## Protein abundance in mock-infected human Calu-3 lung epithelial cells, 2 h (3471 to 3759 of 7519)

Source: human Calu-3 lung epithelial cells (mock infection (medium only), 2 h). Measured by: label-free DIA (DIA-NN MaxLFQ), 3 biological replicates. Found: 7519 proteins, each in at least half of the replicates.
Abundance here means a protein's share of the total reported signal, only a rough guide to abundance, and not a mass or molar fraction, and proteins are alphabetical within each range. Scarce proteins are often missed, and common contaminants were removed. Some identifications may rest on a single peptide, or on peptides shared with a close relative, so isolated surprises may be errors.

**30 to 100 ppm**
gene,protein id
ABR,Q12979
ABRAXAS2,Q15018
ADI1,Q9BV57
ANKS1A,A0A3B3ISP1
ARL2BP,Q9Y2Y0
ATG5,Q9H1Y0
BCS1L,Q9Y276
CLPB,Q9H078
COG7,P83436
CORO2A,Q92828
CSNK2A1,P68400
DCAF1,Q9Y4B6
EIF1AD,Q8N9N8
ELF3,P78545
GALNS,P34059
GTF2A2,P52657
GTPBP10,A4D1E9
HSP90AA4P,Q58FG1
KRTCAP2,Q8N6L1
METTL13,Q8N6R0
MRPS14,O60783
NBEAL2,Q6ZNJ1
NFKB2,Q00653
NHLRC2,Q8NBF2
NME2P1,O60361
NOP14,P78316
NUDT9,Q9BW91
PALM2AKAP2,Q9Y2D5
PDS5B,Q9NTI5
PEX14,O75381
PEX16,Q9Y5Y5
POC1B,Q8TC44
PPOX,P50336
PPP2CA,P67775
PPP2R5E,Q16537
PRPSAP1,Q14558
PTPN6,P29350
RBBP5,Q15291
RIN1,Q13671
RPP30,P78346
RPRD2,Q5VT52
SDCBP2,Q9H190
SEMA7A,O75326
SLC7A1,P30825
SUMF1,Q8NBK3
TMA7,Q9Y2S6
TSNAX,Q99598
USF2,Q15853
WIPI2,Q9Y4P8
YEATS4,O95619

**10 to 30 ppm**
gene name,accession
ABCD1,P33897
ACBD6,Q9BR61
ADAP1,O75689
AGL,P35573
AKAP13,Q12802
ALDH3A2,P51648
ALG2,Q9H553
ALG6,Q9Y672
AMPD2,Q01433
ANAPC7,Q9UJX3
ANKRD17,O75179
AP1G2,O75843
APPL2,Q8NEU8
AQP5,P55064
ARHGAP12,Q8IWW6
ARL6IP1,Q15041
ARL6IP6,Q8N6S5
ARSL,P51690
ASCC3,Q8N3C0
ATXN7L3B,Q96GX2
BABAM2,Q9NXR7
BAG3,O95817
BRCC3,P46736
BTAF1,O14981
C11orf54,Q9H0W9
C17orf75,Q9HAS0
C1GALT1C1,Q96EU7
CANT1,Q8WVQ1
CCDC22,O60826
CDK2,P24941
CEACAM1,P13688
CGGBP1,Q9UFW8
CHD1,O14646
CHMP6,Q96FZ7
CISD1,Q9NZ45
COPS7B,Q9H9Q2
CTDNEP1,O95476
CTTNBP2NL,Q9P2B4
CYB5R2,Q6BCY4
CYBC1,Q9BQA9
CYP20A1,Q6UW02
DACT1,Q9NYF0
DCK,P27707
DCTD,P32321
DCTN4,Q9UJW0
DCTN6,O00399
DDX28,Q9NUL7
DDX60,Q8IY21
DGKA,P23743
DHRS7B,Q6IAN0
DIS3L2,Q8IYB7
DPF2,Q92785
DTD1,Q8TEA8
DYNLT1,P63172
ECE1,P42892
EEPD1,Q7L9B9
EI24,O14681
ELF1,P32519
ELOVL5,Q9NYP7
ELP1,O95163
EPS8L3,Q8TE67
ETV6,P41212
EXOSC3,Q9NQT5
EXOSC5,Q9NQT4
FAM120C,Q9NX05
FBXL8,Q96CD0
FCF1,Q9Y324
FCHO2,Q0JRZ9
FERMT2,Q96AC1
FITM2,Q8N6M3
FLYWCH2,Q96CP2
FOXRED1,Q96CU9
GABARAPL2,P60520
GATAD2A,Q86YP4
GCC2,Q8IWJ2
GEMIN4,P57678
GLMN,Q92990
GOSR2,O14653
GPX1,P07203
GPX8,Q8TED1
GTF2A1,P52655
GTF2E1,P29083
GTF3C2,Q8WUA4
GTF3C4,Q9UKN8
GTSF1,Q8WW33
HACL1,Q9UJ83
HDHD2,Q9H0R4
HEXIM1,O94992
HLTF,Q14527
ICMT,O60725
IFT25,Q9Y547
ISY1,Q9ULR0
ITSN2,Q9NZM3
KDELR2,P33947
KDM2A,Q9Y2K7
KIFC1,Q9BW19
KIN,O60870
LAMB1,P07942
LAMB2,P55268
LDAH,Q9H6V9
LMCD1,Q9NZU5
LZTFL1,Q9NQ48
MAIP1,Q8WWC4
MAP2K2,P36507
MAP2K4,P45985
MAP7,Q14244
MAX,P61244
MB21D2,Q8IYB1
MEAF6,Q9HAF1
METTL1,Q9UBP6
MGAM2,Q2M2H8
MGAT4B,Q9UQ53
MICAL2,O94851
MICALL2,Q8IY33
MINPP1,Q9UNW1
MKI67,P46013
MORC2,Q9Y6X9
MORF4L1,Q9UBU8
MPHOSPH10,O00566
MPZL1,O95297
MRI1,Q9BV20
MRPL14,Q6P1L8
MRPL32,Q9BYC8
MRPL35,Q9NZE8
MSL1,Q68DK7
MST1R,Q04912
MT-ND2,P03891
NADSYN1,Q6IA69
NDC1,Q9BTX1
NFKBIB,Q15653
NOL9,Q5SY16
NOP9,Q86U38
NOPCHAP1,Q8N5I9
NRBF2,Q96F24
NUDT16L1,Q9BRJ7
OCRL,Q01968
OGA,O60502
OR4K3,Q96R72
OVCA2,Q8WZ82
PARD3,Q8TEW0
PBRM1,Q86U86
PCIF1,Q9H4Z3
PDRG1,Q9NUG6
PEX11B,O96011
PEX19,P40855
PHAX,Q9H814
PIK3R1,P27986
PIP4K2A,P48426
PLLP,Q9Y342
POLR2I,P36954
PPP1R10,Q96QC0
PPP1R2,P41236
PPP1R8,Q12972
PPT1,P50897
PRAF2,O60831
PRKACA,P17612
PRUNE1,Q86TP1
PSME4,Q14997
PTGR2,Q8N8N7
PTGR3,Q8N4Q0
PTPMT1,Q8WUK0
PYROXD1,Q8WU10
RAB23,Q9ULC3
RABGAP1,Q9Y3P9
RAC2,P15153
RARS2,Q5T160
RBMS1,P29558
REEP3,Q6NUK4
REPS2,Q8NFH8
RIOX1,Q9H6W3
RPF1,Q9H9Y2
RRP36,Q96EU6
RRP8,O43159
RXRB,P28702
SAMD4B,Q5PRF9
SCAF8,Q9UPN6
SDF2,Q99470
SELENOH,Q8IZQ5
SELENOS,Q9BQE4
SIN3A,Q96ST3
SLAIN2,Q9P270
SLC25A20,O43772
SLC27A1,Q6PCB7
SLC39A10,Q9ULF5
SLC41A3,Q96GZ6
SNTB2,Q13425
SPG21,Q9NZD8
SPG7,Q9UQ90
SPRYD7,Q5W111
ST3GAL1,Q11201
STARD10,Q9Y365
STRA8,Q7Z7C7
STX6,O43752
SURF1,Q15526
SURF6,O75683
TBC1D24,Q9ULP9
TCF25,Q9BQ70
TELO2,Q9Y4R8
THOC7,Q6I9Y2
TJP1,Q07157
TK1,P04183
TM7SF2,O76062
TMC4,Q7Z404
TMEM115,Q12893
TMEM128,Q5BJH2
TMEM179B,Q7Z7N9
TMEM65,Q6PI78
TMTC3,Q6ZXV5
TMUB1,Q9BVT8
TMUB2,Q71RG4
TNPO2,O14787
TOR4A,Q9NXH8
TRAF2,Q12933
TRAPPC2L,Q9UL33
TRIM26,Q12899
TRIM27,P14373
TTC19,Q6DKK2
TTI1,O43156
UAP1,Q16222
UBE2G2,P60604
UBE2O,Q9C0C9
UBE2R2,Q712K3
UBE2S,Q16763
UBE2T,Q9NPD8
UBE4A,Q14139
UHRF1,Q96T88
UNC119B,A6NIH7
UNG,P13051
UTP25,Q68CQ4
UXS1,Q8NBZ7
VILL,O15195
VNN2,O95498
WDR37,Q9Y2I8
WDR44,Q5JSH3
XAB2,Q9HCS7
XRN1,Q8IZH2
YIF1B,Q5BJH7
YTHDC1,Q96MU7
ZPR1,O75312